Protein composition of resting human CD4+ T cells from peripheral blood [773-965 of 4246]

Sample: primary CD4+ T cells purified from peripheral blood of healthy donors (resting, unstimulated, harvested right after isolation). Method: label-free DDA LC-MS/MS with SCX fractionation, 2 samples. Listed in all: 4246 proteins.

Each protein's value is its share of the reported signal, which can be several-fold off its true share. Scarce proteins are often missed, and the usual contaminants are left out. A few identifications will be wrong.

rank	gene or accession	protein	abundance (ppm)	seen in
773	COX5A_HUMANCytochromecoxidasesubunit5A	Cytochrome c oxidase subunit 5A, mitochondrial	130	2/2
774	CRLF3_HUMANCytokinereceptor-likefactor3	Cytokine receptor-like factor 3	130	2/2
775	ACTY_HUMANBeta-centractin	Beta-centractin	130	2/2
776	CPZIP_HUMANCapZ-interactingprotein	CapZ-interacting protein	130	2/2
777	SYLC_HUMANLeucine--tRNAligase	Leucine--tRNA ligase, cytoplasmic	120	2/2
778	HPRT_HUMANHypoxanthine-guaninephosphorib	Hypoxanthine-guanine phosphoribosyltransferase	120	2/2
779	CLAP2_HUMANCLIP-associatingprotein2	CLIP-associating protein 2	120	1/2
780	Sorcin		120	2/2
781	ARF5_HUMANADP-ribosylationfactor5	ADP-ribosylation factor 5	120	2/2
782	ABCF1_HUMANATP-bindingcassettesub-family	ATP-binding cassette sub-family F member 1	120	2/2
783	SSBP_HUMANSingle-strandedDNA-bindingprot	Single-stranded DNA-binding protein, mitochondrial	120	2/2
784	GRAP2_HUMANGRB2-relatedadapterprotein2	GRB2-related adapter protein 2	120	2/2
785	PSMD5_HUMAN26Sproteasomenon-ATPaseregula	26S proteasome non-ATPase regulatory subunit 5	120	2/2
786	CD48_HUMANCD48antigen	CD48 antigen	120	2/2
787	AMPB_HUMANAminopeptidaseB	Aminopeptidase B	120	2/2
788	HUWE1_HUMANE3ubiquitin-proteinligaseHUWE	E3 ubiquitin-protein ligase HUWE1	120	2/2
789	PSB4_HUMANProteasomesubunitbetatype-4	Proteasome subunit beta type-4	120	2/2
790	NDUV1_HUMANNADHdehydrogenase[ubiquinone]	NADH dehydrogenase [ubiquinone] flavoprotein 1, mitochondrial	120	2/2
791	CCAR1_HUMANCelldivisioncycleandapoptosis	Cell division cycle and apoptosis regulator protein 1	120	2/2
792	ADT2_HUMANADP/ATPtranslocase2	ADP/ATP translocase 2	120	2/2
793	RNAS2_HUMANNon-secretoryribonuclease	Non-secretory ribonuclease	120	2/2
794	FKBP3_HUMANPeptidyl-prolylcis-transisome	Peptidyl-prolyl cis-trans isomerase FKBP3	120	2/2
795	NACAM_HUMANNascentpolypeptide-associated	Nascent polypeptide-associated complex subunit alpha, muscle-specific form	120	2/2
796	C1QBP_HUMANComplementcomponent1Qsubcompo	Complement component 1 Q subcomponent-binding protein, mitochondrial	120	2/2
797	CDC5L_HUMANCelldivisioncycle5-likeprotei	Cell division cycle 5-like protein	120	2/2
798	AAK1_HUMANAP2-associatedproteinkinase1	AP2-associated protein kinase 1	120	2/2
799	PTCA_HUMANProteintyrosinephosphataserece	Protein tyrosine phosphatase receptor type C-associated protein	120	2/2
800	EIF3E_HUMANEukaryotictranslationinitiati	Eukaryotic translation initiation factor 3 subunit E	120	2/2
801	Nesprin-1		120	2/2
802	MY18A_HUMANUnconventionalmyosin-XVIIIa	Unconventional myosin-XVIIIa	120	2/2
803	RPR1B_HUMANRegulationofnuclearpre-mRNAdo	Regulation of nuclear pre-mRNA domain-containing protein 1B	120	2/2
804	PUR2_HUMANTrifunctionalpurinebiosyntheti	Trifunctional purine biosynthetic protein adenosine-3	120	2/2
805	NIPS1_HUMANProteinNipSnaphomolog1	Protein NipSnap homolog 1	120	2/2
806	AMPL_HUMANCytosolaminopeptidase	Cytosol aminopeptidase	120	2/2
807	CHD4_HUMANChromodomain-helicase-DNA-bind	Chromodomain-helicase-DNA-binding protein 4	120	2/2
808	ITAL_HUMANIntegrinalpha-L	Integrin alpha-L	120	2/2
809	PUF60_HUMANPoly(U)-binding-splicingfacto	Poly(U)-binding-splicing factor PUF60	120	2/2
810	Nesprin-2		120	2/2
811	FKB1A_HUMANPeptidyl-prolylcis-transisome	Peptidyl-prolyl cis-trans isomerase FKBP1A	120	2/2
812	RBM25_HUMANRNA-bindingprotein25	RNA-binding protein 25	120	2/2
813	RPB2_HUMANDNA-directedRNApolymeraseIIsub	DNA-directed RNA polymerase II subunit RPB2	120	2/2
814	NB5R3_HUMANNADH-cytochromeb5reductase3	NADH-cytochrome b5 reductase 3	120	2/2
815	ACL6A_HUMANActin-likeprotein6A	Actin-like protein 6A	120	2/2
816	HAP28_HUMAN28kDaheat-andacid-stablephosp	28 kDa heat- and acid-stable phosphoprotein	120	2/2
817	RT18B_HUMAN28SribosomalproteinS18b	28S ribosomal protein S18b, mitochondrial	110	2/2
818	RAB10_HUMANRas-relatedproteinRab-10	Ras-related protein Rab-10	110	2/2
819	ETHE1_HUMANPersulfidedioxygenaseETHE1	Persulfide dioxygenase ETHE1, mitochondrial	110	2/2
820	GBP2_HUMANGuanylate-bindingprotein2	Guanylate-binding protein 2	110	2/2
821	SYMC_HUMANMethionine--tRNAligase	Methionine--tRNA ligase, cytoplasmic	110	2/2
822	Copine-1		110	2/2
823	IF4H_HUMANEukaryotictranslationinitiatio	Eukaryotic translation initiation factor 4H	110	2/2
824	ATP5L_HUMANATPsynthasesubunitg	ATP synthase subunit g, mitochondrial	110	2/2
825	RBP56_HUMANTATA-bindingprotein-associate	TATA-binding protein-associated factor 2N	110	2/2
826	XRN2_HUMAN5'-3'exoribonuclease2	5-3 exoribonuclease 2	110	2/2
827	SELH_HUMANSelenoproteinH	Selenoprotein H	110	2/2
828	DCPS_HUMANm7GpppXdiphosphatase	m7GpppX diphosphatase	110	2/2
829	Striatin		110	2/2
830	P85A_HUMANPhosphatidylinositol3-kinasere	Phosphatidylinositol 3-kinase regulatory subunit alpha	110	2/2
831	GLYM_HUMANSerinehydroxymethyltransferase	Serine hydroxymethyltransferase, mitochondrial	110	2/2
832	RHG01_HUMANRhoGTPase-activatingprotein1	Rho GTPase-activating protein 1	110	2/2
833	DNJC8_HUMANDnaJhomologsubfamilyCmember8	DnaJ homolog subfamily C member 8	110	2/2
834	VPS35_HUMANVacuolarproteinsorting-associ	Vacuolar protein sorting-associated protein 35	110	2/2
835	NSUN2_HUMANtRNA(cytosine(34)-C(5))-methy	tRNA (cytosine(34)-C(5))-methyltransferase	110	2/2
836	CX7A2_HUMANCytochromecoxidasesubunit7A2	Cytochrome c oxidase subunit 7A2, mitochondrial	110	2/2
837	CATB_HUMANCathepsinB	Cathepsin B	110	2/2
838	NOLC1_HUMANNucleolarandcoiled-bodyphosph	Nucleolar and coiled-body phosphoprotein 1	110	2/2
839	DX39A_HUMANATP-dependentRNAhelicaseDDX39	ATP-dependent RNA helicase DDX39A	110	2/2
840	RUXGL_HUMANPutativesmallnuclearribonucle	Putative small nuclear ribonucleoprotein G-like protein 15	110	2/2
841	LMAN2_HUMANVesicularintegral-membranepro	Vesicular integral-membrane protein VIP36	110	2/2
842	NDUS3_HUMANNADHdehydrogenase[ubiquinone]	NADH dehydrogenase [ubiquinone] iron-sulfur protein 3, mitochondrial	110	2/2
843	RAGP1_HUMANRanGTPase-activatingprotein1	Ran GTPase-activating protein 1	110	2/2
844	DDX24_HUMANATP-dependentRNAhelicaseDDX24	ATP-dependent RNA helicase DDX24	110	2/2
845	LIMD2_HUMANLIMdomain-containingprotein2	LIM domain-containing protein 2	110	2/2
846	NFKB2_HUMANNuclearfactorNF-kappa-Bp100su	Nuclear factor NF-kappa-B p100 subunit	110	2/2
847	H2A2B_HUMANHistoneH2Atype2-B	Histone H2A type 2-B	110	1/2
848	MGN2_HUMANProteinmagonashihomolog2	Protein mago nashi homolog 2	110	2/2
849	TBCA_HUMANTubulin-specificchaperoneA	Tubulin-specific chaperone A	110	2/2
850	WIPF1_HUMANWAS/WASL-interactingproteinfa	WAS/WASL-interacting protein family member 1	110	2/2
851	TCTP_HUMANTranslationally-controlledtumo	Translationally-controlled tumor protein	110	2/2
852	UBCP1_HUMANUbiquitin-likedomain-containi	Ubiquitin-like domain-containing CTD phosphatase 1	110	2/2
853	SRP68_HUMANSignalrecognitionparticlesubu	Signal recognition particle subunit SRP68	110	2/2
854	SMU1_HUMANWD40repeat-containingproteinSM	WD40 repeat-containing protein SMU1	110	2/2
855	ERO1A_HUMANERO1-likeproteinalpha	ERO1-like protein alpha	110	2/2
856	SYTC_HUMANThreonine--tRNAligase	Threonine--tRNA ligase, cytoplasmic	110	2/2
857	VP13C_HUMANVacuolarproteinsorting-associ	Vacuolar protein sorting-associated protein 13C	110	2/2
858	RBM39_HUMANRNA-bindingprotein39	RNA-binding protein 39	110	2/2
859	SYRC_HUMANArginine--tRNAligase	Arginine--tRNA ligase, cytoplasmic	110	2/2
860	PACS1_HUMANPhosphofurinacidicclustersort	Phosphofurin acidic cluster sorting protein 1	110	2/2
861	SKP1_HUMANS-phasekinase-associatedprotei	S-phase kinase-associated protein 1	110	2/2
862	RAB8A_HUMANRas-relatedproteinRab-8A	Ras-related protein Rab-8A	110	2/2
863	Perilipin-3		100	2/2
864	U3KQK1	U6 snRNA-associated Sm-like protein LSm4	100	2/2
865	KAP2_HUMANcAMP-dependentproteinkinasetyp	cAMP-dependent protein kinase type II-alpha regulatory subunit	100	2/2
866	RUXF_HUMANSmallnuclearribonucleoproteinF	Small nuclear ribonucleoprotein F	100	2/2
867	LONM_HUMANLonproteasehomolog	Lon protease homolog, mitochondrial	100	2/2
868	Caspase-1		100	2/2
869	GARS_HUMANGlycine--tRNAligase	Glycine--tRNA ligase	100	2/2
870	KAPCA_HUMANcAMP-dependentproteinkinaseca	cAMP-dependent protein kinase catalytic subunit alpha	100	2/2
871	NCKPL_HUMANNck-associatedprotein1-like	Nck-associated protein 1-like	100	2/2
872	ARK72_HUMANAflatoxinB1aldehydereductasem	Aflatoxin B1 aldehyde reductase member 2	100	2/2
873	NUDT5_HUMANADP-sugarpyrophosphatase	ADP-sugar pyrophosphatase	100	2/2
874	TPP1_HUMANTripeptidyl-peptidase1	Tripeptidyl-peptidase 1	100	2/2
875	IFM1_HUMANInterferon-inducedtransmembran	Interferon-induced transmembrane protein 1	100	2/2
876	IMPA1_HUMANInositolmonophosphatase1	Inositol monophosphatase 1	100	2/2
877	DNJA1_HUMANDnaJhomologsubfamilyAmember1	DnaJ homolog subfamily A member 1	100	2/2
878	DNJC9_HUMANDnaJhomologsubfamilyCmember9	DnaJ homolog subfamily C member 9	100	2/2
879	NDUA8_HUMANNADHdehydrogenase[ubiquinone]	NADH dehydrogenase [ubiquinone] 1 alpha subcomplex subunit 8	100	2/2
880	DDX42_HUMANATP-dependentRNAhelicaseDDX42	ATP-dependent RNA helicase DDX42	100	2/2
881	PRP6_HUMANPre-mRNA-processingfactor6	Pre-mRNA-processing factor 6	100	2/2
882	THIC_HUMANAcetyl-CoAacetyltransferase	Acetyl-CoA acetyltransferase, cytosolic	100	2/2
883	MYO1F_HUMANUnconventionalmyosin-If	Unconventional myosin-If	100	2/2
884	CHRD1_HUMANCysteineandhistidine-richdoma	Cysteine and histidine-rich domain-containing protein 1	100	2/2
885	DOK2_HUMANDockingprotein2	Docking protein 2	100	2/2
886	IF1AX_HUMANEukaryotictranslationinitiati	Eukaryotic translation initiation factor 1A, X-chromosomal	100	2/2
887	SPCS1_HUMANSignalpeptidasecomplexsubunit	Signal peptidase complex subunit 1	100	2/2
888	IDH3B_HUMANIsocitratedehydrogenase[NAD]s	Isocitrate dehydrogenase	100	2/2
889	RASF2_HUMANRasassociationdomain-containi	Ras association domain-containing protein 2	100	2/2
890	NOSIP_HUMANNitricoxidesynthase-interacti	Nitric oxide synthase-interacting protein	100	2/2
891	GRP2_HUMANRASguanyl-releasingprotein2	RAS guanyl-releasing protein 2	100	2/2
892	RENT1_HUMANRegulatorofnonsensetranscript	Regulator of nonsense transcripts 1	100	2/2
893	MTCH2_HUMANMitochondrialcarrierhomolog2	Mitochondrial carrier homolog 2	100	2/2
894	1433F_HUMAN14-3-3proteineta	14-3-3 protein eta	100	2/2
895	SYFA_HUMANPhenylalanine--tRNAligasealpha	Phenylalanine--tRNA ligase alpha subunit	99	2/2
896	AL5AP_HUMANArachidonate5-lipoxygenase-ac	Arachidonate 5-lipoxygenase-activating protein	99	2/2
897	GUAA_HUMANGMPsynthase[glutamine-hydrolyz	GMP synthase [glutamine-hydrolyzing]	99	2/2
898	LYPA2_HUMANAcyl-proteinthioesterase2	Acyl-protein thioesterase 2	99	2/2
899	NIPBL_HUMANNipped-B-likeprotein	Nipped-B-like protein	98	2/2
900	ARBK1_HUMANBeta-adrenergicreceptorkinase	Beta-adrenergic receptor kinase 1	98	2/2
901	HYES_HUMANBifunctionalepoxidehydrolase2	Bifunctional epoxide hydrolase 2	98	2/2
902	PCYOX_HUMANPrenylcysteineoxidase1	Prenylcysteine oxidase 1	98	2/2
903	GPX1_HUMANGlutathioneperoxidase1	Glutathione peroxidase 1	98	2/2
904	GLYR1_HUMANPutativeoxidoreductaseGLYR1	Putative oxidoreductase GLYR1	98	2/2
905	ERF3A_HUMANEukaryoticpeptidechainrelease	Eukaryotic peptide chain release factor GTP-binding subunit ERF3A	98	2/2
906	EIF3G_HUMANEukaryotictranslationinitiati	Eukaryotic translation initiation factor 3 subunit G	97	2/2
907	IF2P_HUMANEukaryotictranslationinitiatio	Eukaryotic translation initiation factor 5B	97	2/2
908	TSPO_HUMANTranslocatorprotein	Translocator protein	97	2/2
909	NEUA_HUMANN-acylneuraminatecytidylyltran	N-acylneuraminate cytidylyltransferase	97	2/2
910	DPP4_HUMANDipeptidylpeptidase4	Dipeptidyl peptidase 4	97	2/2
911	NDUA4_HUMANCytochromecoxidasesubunitNDUF	Cytochrome c oxidase subunit NDUFA4	97	2/2
912	EMAL3_HUMANEchinodermmicrotubule-associa	Echinoderm microtubule-associated protein-like 3	97	2/2
913	SF3A2_HUMANSplicingfactor3Asubunit2	Splicing factor 3A subunit 2	97	2/2
914	UBR4_HUMANE3ubiquitin-proteinligaseUBR4	E3 ubiquitin-protein ligase UBR4	97	2/2
915	KCY_HUMANUMP-CMPkinase	UMP-CMP kinase	97	2/2
916	SRP72_HUMANSignalrecognitionparticlesubu	Signal recognition particle subunit SRP72	96	2/2
917	CBX5_HUMANChromoboxproteinhomolog5	Chromobox protein homolog 5	96	2/2
918	FBLL1_HUMANrRNA/tRNA2'-O-methyltransfera	rRNA/tRNA 2-O-methyltransferase fibrillarin-like protein 1	96	2/2
919	TBB2A_HUMANTubulinbeta-2Achain	Tubulin beta-2A chain	96	2/2
920	MBB1A_HUMANMyb-bindingprotein1A	Myb-binding protein 1A	96	2/2
921	DYH8_HUMANDyneinheavychain8	Dynein heavy chain 8, axonemal	96	2/2
922	OST48_HUMANDolichyl-diphosphooligosaccha	Dolichyl-diphosphooligosaccharide--protein glycosyltransferase 48 kDa subunit	95	2/2
923	F120A_HUMANConstitutivecoactivatorofPPAR	Constitutive coactivator of PPAR-gamma-like protein 1	95	2/2
924	SMCA2_HUMANProbableglobaltranscriptionac	Probable global transcription activator SNF2L2	95	2/2
925	AP2A1_HUMANAP-2complexsubunitalpha-1	AP-2 complex subunit alpha-1	95	2/2
926	Hornerin		95	2/2
927	ISG20_HUMANInterferon-stimulatedgene20kD	Interferon-stimulated gene 20 kDa protein	95	2/2
928	TRADD_HUMANTumornecrosisfactorreceptorty	Tumor necrosis factor receptor type 1-associated DEATH domain protein	95	2/2
929	DDX23_HUMANProbableATP-dependentRNAhelic	Probable ATP-dependent RNA helicase DDX23	95	2/2
930	Focadhesin		95	1/2
931	AHSA1_HUMANActivatorof90kDaheatshockprot	Activator of 90 kDa heat shock protein ATPase homolog 1	94	2/2
932	PSMD7_HUMAN26Sproteasomenon-ATPaseregula	26S proteasome non-ATPase regulatory subunit 7	94	2/2
933	MOGS_HUMANMannosyl-oligosaccharideglucos	Mannosyl-oligosaccharide glucosidase	94	2/2
934	RAD50_HUMANDNArepairproteinRAD50	DNA repair protein RAD50	94	2/2
935	CRKL_HUMANCrk-likeprotein	Crk-like protein	94	2/2
936	HYOU1_HUMANHypoxiaup-regulatedprotein1	Hypoxia up-regulated protein 1	93	2/2
937	OLA1_HUMANObg-likeATPase1	Obg-like ATPase 1	93	2/2
938	AATC_HUMANAspartateaminotransferase	Aspartate aminotransferase, cytoplasmic	93	2/2
939	SCMC1_HUMANCalcium-bindingmitochondrialc	Calcium-binding mitochondrial carrier protein SCaMC-1	93	2/2
940	NDUS2_HUMANNADHdehydrogenase[ubiquinone]	NADH dehydrogenase [ubiquinone] iron-sulfur protein 2, mitochondrial	93	2/2
941	STK26_HUMANSerine/threonine-proteinkinas	Serine/threonine-protein kinase 26	93	2/2
942	FCL_HUMANGDP-L-fucosesynthase	GDP-L-fucose synthase	92	2/2
943	PSB3_HUMANProteasomesubunitbetatype-3	Proteasome subunit beta type-3	92	2/2
944	DNJB1_HUMANDnaJhomologsubfamilyBmember1	DnaJ homolog subfamily B member 1	92	2/2
945	TM109_HUMANTransmembraneprotein109	Transmembrane protein 109	92	2/2
946	SKAP1_HUMANSrckinase-associatedphosphopr	Src kinase-associated phosphoprotein 1	92	2/2
947	CY1_HUMANCytochromec1	Cytochrome c1, heme protein, mitochondrial	92	2/2
948	GNAI3_HUMANGuaninenucleotide-bindingprot	Guanine nucleotide-binding protein G(i) subunit alpha	91	2/2
949	Kinectin		91	2/2
950	SPT5H_HUMANTranscriptionelongationfactor	Transcription elongation factor SPT5	91	2/2
951	AIMP1_HUMANAminoacyltRNAsynthasecomplex-	Aminoacyl tRNA synthase complex-interacting multifunctional protein 1	91	2/2
952	WDR82_HUMANWDrepeat-containingprotein82	WD repeat-containing protein 82	91	2/2
953	PP6R1_HUMANSerine/threonine-proteinphosp	Serine/threonine-protein phosphatase 6 regulatory subunit 1	90	2/2
954	TRBC1_HUMANTcellreceptorbetaconstant1	T cell receptor beta constant 1	90	2/2
955	GSHB_HUMANGlutathionesynthetase	Glutathione synthetase	90	2/2
956	CD47_HUMANLeukocytesurfaceantigenCD47	Leukocyte surface antigen CD47	90	2/2
957	RAC1_HUMANRas-relatedC3botulinumtoxinsub	Ras-related C3 botulinum toxin substrate 1	90	2/2
958	UCRI_HUMANCytochromeb-c1complexsubunitRi	Cytochrome b-c1 complex subunit Rieske, mitochondrial	89	2/2
959	LANC1_HUMANGlutathioneS-transferaseLANCL	Glutathione S-transferase LANCL1	89	2/2
960	PP1B_HUMANSerine/threonine-proteinphosph	Serine/threonine-protein phosphatase PP1-beta catalytic subunit	89	2/2
961	DD19A_HUMANATP-dependentRNAhelicaseDDX19	ATP-dependent RNA helicase DDX19A	89	2/2
962	CSN2_HUMANCOP9signalosomecomplexsubunit2	COP9 signalosome complex subunit 2	89	2/2
963	AGK_HUMANAcylglycerolkinase	Acylglycerol kinase, mitochondrial	89	2/2
964	SH21A_HUMANSH2domain-containingprotein1A	SH2 domain-containing protein 1A	89	2/2
965	PPAC_HUMANLowmolecularweightphosphotyros	Low molecular weight phosphotyrosine protein phosphatase	89	2/2